**Human brain organoid proteome after infection with a reassortant Oropouche virus isolate [1-195 of 391]**

Oropouche virus is an orthobunyavirus with a segmented RNA genome and is spreading in South America. The isolate used here is a reassortant, meaning it carries a genome segment from a related virus. Human iPSC-derived brain organoids were infected with this isolate and compared with mock-infected organoids.

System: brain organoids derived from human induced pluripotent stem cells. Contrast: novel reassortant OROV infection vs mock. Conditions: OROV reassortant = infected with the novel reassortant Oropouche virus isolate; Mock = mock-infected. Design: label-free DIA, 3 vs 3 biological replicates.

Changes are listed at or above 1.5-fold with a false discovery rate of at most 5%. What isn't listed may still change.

Of 5004 proteins compared, 17 were higher and 374 lower in “OROV reassortant” than in “Mock”.

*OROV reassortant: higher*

| gene name | protein id | name | organism | fold change |
| --- | --- | --- | --- | --- |
| N | Q6XDT3 | Nucleoprotein | Oropouche virus | 99× |
| PTMS | P20962 | Parathymosin | Homo sapiens | 2.4× |
| STAT1 | P42224 | Signal transducer and activator of transcription 1-alpha/beta | Homo sapiens | 2× |
| H1-3 | P16402 | Histone H1.3 | Homo sapiens | 2× |
| PRPF39 | Q86UA1 | Pre-mRNA-processing factor 39 | Homo sapiens | 2× |
| GPCPD1 | Q9NPB8 | Glycerophosphocholine phosphodiesterase GPCPD1 | Homo sapiens | 1.9× |
| MARCKSL1 | P49006 | MARCKS-related protein | Homo sapiens | 1.7× |
| H4C1 | P62805 | Histone H4 | Homo sapiens | 1.6× |
| CENPV | Q7Z7K6 | Centromere protein V | Homo sapiens | 1.6× |
| RANBP10 | Q6VN20 | Ran-binding protein 10 | Homo sapiens | 1.6× |
| ANP32A | P39687 | Acidic leucine-rich nuclear phosphoprotein 32 family member A | Homo sapiens | 1.6× |
| WDR77 | Q9BQA1 | Methylosome protein WDR77 | Homo sapiens | 1.6× |
| VWA5A | O00534 | von Willebrand factor A domain-containing protein 5A | Homo sapiens | 1.5× |
| DPH5 | Q9H2P9 | Diphthine methyl ester synthase | Homo sapiens | 1.5× |
| H2BC1 | Q96A08 | Histone H2B type 1-A | Homo sapiens | 1.5× |
| H2BC11/H2BC21 | P06899 | Histone H2B type 1-J | Homo sapiens | 1.5× |
| TRA2A | Q13595 | Transformer-2 protein homolog alpha | Homo sapiens | 1.5× |

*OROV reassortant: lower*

| symbol | protein id | name | fold change |
| --- | --- | --- | --- |
| CHTOP | Q9Y3Y2 | Chromatin target of PRMT1 protein | 18× |
| CHCHD2 | Q9Y6H1 | Coiled-coil-helix-coiled-coil-helix domain-containing protein 2 | 14× |
| CLIC6 | Q96NY7 | Chloride intracellular channel protein 6 | 13× |
| SULF1 | Q8IWU6 | Extracellular sulfatase Sulf-1 | 7.8× |
| PLD3 | Q8IV08 | 5'-3' exonuclease PLD3 | 7.8× |
| TIMM23 | O14925 | Mitochondrial import inner membrane translocase subunit Tim23 | 6.7× |
| PJA1 | Q8NG27 | E3 ubiquitin-protein ligase Praja-1 | 6.4× |
| POLR2C | P19387 | DNA-directed RNA polymerase II subunit RPB3 | 6.3× |
| POLDIP3 | Q9BY77 | Polymerase delta-interacting protein 3 | 6.2× |
| COL6A1 | P12109 | Collagen alpha-1(VI) chain | 6.1× |
| CPE | P16870 | Carboxypeptidase E | 5.5× |
| YBX1 | P67809 | Y-box-binding protein 1 | 5.2× |
| YTHDF2 | Q9Y5A9 | YTH domain-containing family protein 2 | 5.2× |
| ZIC2 | O95409 | Zinc finger protein ZIC 2 | 5× |
| FADS2 | O95864 | Acyl-CoA 6-desaturase | 5× |
| LRRN1 | Q6UXK5 | Leucine-rich repeat neuronal protein 1 | 4.8× |
| LAMB1 | P07942 | Laminin subunit beta-1 | 4.8× |
| COL18A1 | P39060 | Collagen alpha-1(XVIII) chain | 4.7× |
| FKBP8 | Q14318 | Peptidyl-prolyl cis-trans isomerase FKBP8 | 4.6× |
| ISLR2 | Q6UXK2 | Immunoglobulin superfamily containing leucine-rich repeat protein 2 | 4.5× |
| SPATS2L | Q9NUQ6 | SPATS2-like protein | 4.5× |
| SNW1 | Q13573 | SNW domain-containing protein 1 | 4.4× |
| APP | P05067 | Amyloid-beta precursor protein | 4.4× |
| SULF2 | Q8IWU5 | Extracellular sulfatase Sulf-2 | 4.3× |
| TAF7 | Q15545 | Transcription initiation factor TFIID subunit 7 | 4.2× |
| ZFYVE16 | Q7Z3T8 | Zinc finger FYVE domain-containing protein 16 | 4.1× |
| TCAF1 | Q9Y4C2 | TRPM8 channel-associated factor 1 | 4.1× |
| PLTP | P55058 | Phospholipid transfer protein | 4× |
| ITM2B | Q9Y287 | Integral membrane protein 2B | 4× |
| MAGED4 | Q96JG8 | Melanoma-associated antigen D4 | 3.9× |
| SELENON | Q9NZV5 | Selenoprotein N | 3.9× |
| B4GAT1 | O43505 | Beta-1,4-glucuronyltransferase 1 | 3.8× |
| CSNK1D | P48730 | Casein kinase I isoform delta | 3.8× |
| PDCD4 | Q53EL6 | Programmed cell death protein 4 | 3.8× |
| RTF2 | Q9BY42 | Replication termination factor 2 | 3.8× |
| SLC5A3 | P53794 | Sodium/myo-inositol cotransporter | 3.7× |
| ENDOG | Q14249 | Endonuclease G, mitochondrial | 3.7× |
| OCIAD1 | Q9NX40 | OCIA domain-containing protein 1 | 3.6× |
| POLR2G | P62487 | DNA-directed RNA polymerase II subunit RPB7 | 3.6× |
| PNO1 | Q9NRX1 | RNA-binding protein PNO1 | 3.6× |
| CD63 | P08962 | CD63 antigen | 3.6× |
| RTL8C | A6ZKI3 | Retrotransposon Gag-like protein 8C | 3.5× |
| SLC16A10 | Q8TF71 | Monocarboxylate transporter 10 | 3.4× |
| NCAN | O14594 | Neurocan core protein | 3.4× |
| SNRNP27 | Q8WVK2 | U4/U6.U5 small nuclear ribonucleoprotein 27 kDa protein | 3.4× |
| TRIP6 | Q15654 | Thyroid receptor-interacting protein 6 | 3.4× |
| POLR2B | P30876 | DNA-directed RNA polymerase II subunit RPB2 | 3.4× |
| ZNF346 | Q9UL40 | Zinc finger protein 346 | 3.4× |
| SLIT2 | O94813 | Slit homolog 2 protein | 3.3× |
| EIF4ENIF1 | Q9NRA8 | Eukaryotic translation initiation factor 4E transporter | 3.3× |
| ARMCX1 | Q9P291 | Armadillo repeat-containing X-linked protein 1 | 3.3× |
| WDR6 | Q9NNW5 | tRNA (34-2'-O)-methyltransferase regulator WDR6 | 3.3× |
| P4HTM | Q9NXG6 | Transmembrane prolyl 4-hydroxylase | 3.3× |
| RAVER1 | Q8IY67 | Ribonucleoprotein PTB-binding 1 | 3.2× |
| MFAP1 | P55081 | Microfibrillar-associated protein 1 | 3.2× |
| ESS2 | Q96DF8 | Splicing factor ESS-2 homolog | 3.2× |
| HCCS | P53701 | Holocytochrome c-type synthase | 3.2× |
| ZNF445 | P59923 | Zinc finger protein 445 | 3.2× |
| RBM3 | P98179 | RNA-binding protein 3 | 3.2× |
| DDX24 | Q9GZR7 | ATP-dependent RNA helicase DDX24 | 3.1× |
| GPRC5C | Q9NQ84 | G-protein coupled receptor family C group 5 member C | 3× |
| NEU1 | Q99519 | Sialidase-1 | 3× |
| RPL31 | P62899 | Large ribosomal subunit protein eL31 | 3× |
| CLPX | O76031 | ATP-dependent clpX-like chaperone, mitochondrial | 2.9× |
| RPS29 | P62273 | Small ribosomal subunit protein uS14 | 2.9× |
| YTHDF1 | Q9BYJ9 | YTH domain-containing family protein 1 | 2.9× |
| ISCU | Q9H1K1 | Iron-sulfur cluster assembly enzyme ISCU | 2.9× |
| COL4A6 | Q14031 | Collagen alpha-6(IV) chain | 2.9× |
| ATP6AP2 | O75787 | Renin receptor | 2.9× |
| PUM1 | Q14671 | Pumilio homolog 1 | 2.9× |
| C2orf49 | Q9BVC5 | Ashwin | 2.9× |
| EXT2 | Q93063 | Exostosin-2 | 2.8× |
| FAT1 | Q14517 | Protocadherin Fat 1 | 2.8× |
| LSM14A | Q8ND56 | Protein LSM14 homolog A | 2.8× |
| BYSL | Q13895 | Bystin | 2.8× |
| ELAVL3 | Q14576 | ELAV-like protein 3 | 2.7× |
| YPEL5 | P62699 | Protein yippee-like 5 | 2.7× |
| FADS1 | O60427 | Acyl-CoA (8-3)-desaturase | 2.7× |
| TMEM33 | P57088 | Transmembrane protein 33 | 2.7× |
| PAWR | Q96IZ0 | PRKC apoptosis WT1 regulator protein | 2.7× |
| LARP4B | Q92615 | La-related protein 4B | 2.7× |
| YTHDF3 | Q7Z739 | YTH domain-containing family protein 3 | 2.6× |
| NRXN2 | Q9P2S2 | Neurexin-2 | 2.6× |
| EXD2 | Q9NVH0 | Exonuclease 3'-5' domain-containing protein 2 | 2.6× |
| YME1L1 | Q96TA2 | ATP-dependent zinc metalloprotease YME1L1 | 2.6× |
| STAT3 | P40763 | Signal transducer and activator of transcription 3 | 2.6× |
| CELF2 | O95319 | CUGBP Elav-like family member 2 | 2.6× |
| IVNS1ABP | Q9Y6Y0 | Influenza virus NS1A-binding protein | 2.6× |
| RPS19 | P39019 | Small ribosomal subunit protein eS19 | 2.6× |
| AHNAK | Q09666 | Neuroblast differentiation-associated protein AHNAK | 2.6× |
| RPL21 | P46778 | Large ribosomal subunit protein eL21 | 2.6× |
| FAM3C | Q92520 | Protein FAM3C | 2.6× |
| C11orf98 | E9PRG8 | Uncharacterized protein C11orf98 | 2.6× |
| OTX2 | P32243 | Homeobox protein OTX2 | 2.6× |
| PLEKHA7 | Q6IQ23 | Pleckstrin homology domain-containing family A member 7 | 2.6× |
| SPECC1 | Q5M775 | Cytospin-B | 2.6× |
| COA3 | Q9Y2R0 | Cytochrome c oxidase assembly factor 3 homolog, mitochondrial | 2.6× |
| GRSF1 | Q12849 | G-rich sequence factor 1 | 2.6× |
| RPL37A | P61513 | Large ribosomal subunit protein eL43 | 2.5× |
| RPS15 | P62841 | Small ribosomal subunit protein uS19 | 2.5× |
| RPL36AL | Q969Q0 | Ribosomal protein eL42-like | 2.5× |
| UNC119 | Q13432 | Protein unc-119 homolog A | 2.5× |
| NUSAP1 | Q9BXS6 | Nucleolar and spindle-associated protein 1 | 2.5× |
| KIF1A | Q12756 | Kinesin-like protein KIF1A | 2.5× |
| RPL4 | P36578 | Large ribosomal subunit protein uL4 | 2.5× |
| RPL19 | P84098 | Large ribosomal subunit protein eL19 | 2.5× |
| ZBTB21 | Q9ULJ3 | Zinc finger and BTB domain-containing protein 21 | 2.5× |
| RPS27L | Q71UM5 | Ribosomal protein eS27-like | 2.5× |
| NIFK | Q9BYG3 | MKI67 FHA domain-interacting nucleolar phosphoprotein | 2.5× |
| DDX5 | P17844 | Probable ATP-dependent RNA helicase DDX5 | 2.5× |
| RPL6 | Q02878 | Large ribosomal subunit protein eL6 | 2.4× |
| PSAP | P07602 | Prosaposin | 2.4× |
| RPL36 | Q9Y3U8 | Large ribosomal subunit protein eL36 | 2.4× |
| RPS21 | P63220 | Small ribosomal subunit protein eS21 | 2.4× |
| OBSL1 | O75147 | Obscurin-like protein 1 | 2.4× |
| RPL27 | P61353 | Large ribosomal subunit protein eL27 | 2.4× |
| PPT1 | P50897 | Palmitoyl-protein thioesterase 1 | 2.4× |
| AGRN | O00468 | Agrin | 2.4× |
| HECTD1 | Q9ULT8 | E3 ubiquitin-protein ligase HECTD1 | 2.4× |
| IK | Q13123 | Protein Red | 2.4× |
| RPL27A | P46776 | Large ribosomal subunit protein uL15 | 2.4× |
| RPL29 | P47914 | Large ribosomal subunit protein eL29 | 2.4× |
| RPL18 | Q07020 | Large ribosomal subunit protein eL18 | 2.4× |
| RPL24 | P83731 | Large ribosomal subunit protein eL24 | 2.4× |
| DDX3X | O00571 | ATP-dependent RNA helicase DDX3X | 2.4× |

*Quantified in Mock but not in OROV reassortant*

| gene name | accession | name | replicates detected |
| --- | --- | --- | --- |
| UTP14A | Q9BVJ6 | U3 small nucleolar RNA-associated protein 14 homolog A | 3/3 |
| CDK14 | O94921 | Cyclin-dependent kinase 14 | 3/3 |
| TSPYL1 | Q9H0U9 | Testis-specific Y-encoded-like protein 1 | 3/3 |
| SPARC | P09486 | SPARC | 3/3 |
| UBL5 | Q9BZL1 | Ubiquitin-like protein 5 | 3/3 |
| DERPC | P0CG12 | Decreased expression in renal and prostate cancer protein | 3/3 |
| SCD | O00767 | Stearoyl-CoA desaturase | 3/3 |
| FSTL1 | Q12841 | Follistatin-related protein 1 | 3/3 |
| NELL2 | Q99435 | Protein kinase C-binding protein NELL2 | 3/3 |
| LAMA5 | O15230 | Laminin subunit alpha-5 | 3/3 |
| DCAF13 | Q9NV06 | DDB1- and CUL4-associated factor 13 | 3/3 |
| UBE2S | Q16763 | Ubiquitin-conjugating enzyme E2 S | 3/3 |
| NOL6 | Q9H6R4 | Nucleolar protein 6 | 3/3 |
| GOLM1 | Q8NBJ4 | Golgi membrane protein 1 | 3/3 |
| PLXDC2 | Q6UX71 | Plexin domain-containing protein 2 | 3/3 |
| SERPINF1 | P36955 | Pigment epithelium-derived factor | 3/3 |
| SERPINE2 | P07093 | Glia-derived nexin | 3/3 |
| PODXL2 | Q9NZ53 | Podocalyxin-like protein 2 | 3/3 |
| LRP1B | Q9NZR2 | Low-density lipoprotein receptor-related protein 1B | 3/3 |
| CEP250 | Q9BV73 | Centrosome-associated protein CEP250 | 3/3 |
| NID2 | Q14112 | Nidogen-2 | 3/3 |
| RPL7L1 | Q6DKI1 | Ribosomal protein uL30-like | 3/3 |
| TIMM17B | O60830 | Mitochondrial import inner membrane translocase subunit Tim17-B | 3/3 |
| MTCL2 | O94964 | Microtubule cross-linking factor 2 | 3/3 |
| IGFBP7 | Q16270 | Insulin-like growth factor-binding protein 7 | 3/3 |
| RELN | P78509 | Reelin | 3/3 |
| CLSTN1 | O94985 | Calsyntenin-1 | 3/3 |
| CGNL1 | Q0VF96 | Cingulin-like protein 1 | 3/3 |
| GLA | P06280 | Alpha-galactosidase A | 3/3 |
| FOLR1 | P15328 | Folate receptor alpha | 3/3 |
| RBM19 | Q9Y4C8 | Probable RNA-binding protein 19 | 3/3 |
| GLS | O94925 | Glutaminase kidney isoform, mitochondrial | 3/3 |
| DNAJB5 | O75953 | DnaJ homolog subfamily B member 5 | 3/3 |
| LARP4 | Q71RC2 | La-related protein 4 | 3/3 |
| SLC22A17 | Q8WUG5 | Solute carrier family 22 member 17 | 3/3 |
| MEGF10 | Q96KG7 | Multiple epidermal growth factor-like domains protein 10 | 3/3 |
| IMP4 | Q96G21 | U3 small nucleolar ribonucleoprotein protein IMP4 | 3/3 |
| LAMC1 | P11047 | Laminin subunit gamma-1 | 3/3 |
| CHL1 | O00533 | Neural cell adhesion molecule L1-like protein | 3/3 |
| PXDN | Q92626 | Peroxidasin homolog | 3/3 |
| ZNF503 | Q96F45 | Zinc finger protein 503 | 3/3 |
| SELENOS | Q9BQE4 | Selenoprotein S | 3/3 |
| SMAD5 | Q99717 | Mothers against decapentaplegic homolog 5 | 3/3 |
| SDE2 | Q6IQ49 | Splicing regulator SDE2 | 3/3 |
| FAM32A | Q9Y421 | Protein FAM32A | 3/3 |
| IRS4 | O14654 | Insulin receptor substrate 4 | 3/3 |
| RBMS1 | P29558 | RNA-binding motif, single-stranded-interacting protein 1 | 3/3 |
| EIF1B | O60739 | Eukaryotic translation initiation factor 1b | 3/3 |
| AHDC1 | Q5TGY3 | Transcription factor Gibbin | 3/3 |
| MAGED1 | Q9Y5V3 | Melanoma-associated antigen D1 | 3/3 |
| APLP2 | Q06481 | Amyloid beta precursor like protein 2 | 3/3 |
| MBNL2 | Q5VZF2 | Muscleblind-like protein 2 | 3/3 |
| PJA2 | O43164 | E3 ubiquitin-protein ligase Praja-2 | 3/3 |

The viral nucleoprotein shows the strongest increase, and the interferon-signalling factor STAT1 also rises. Losses include many extracellular matrix and secreted proteins, such as laminin beta-1, collagens VI and XVIII, and the heparan sulfate sulfatases SULF1 and SULF2. Laminin alpha-5, SPARC and FSTL1 are not detected in infected organoids. Because the virus kills neural progenitors, these changes may partly reflect altered cell composition rather than regulation within surviving cells.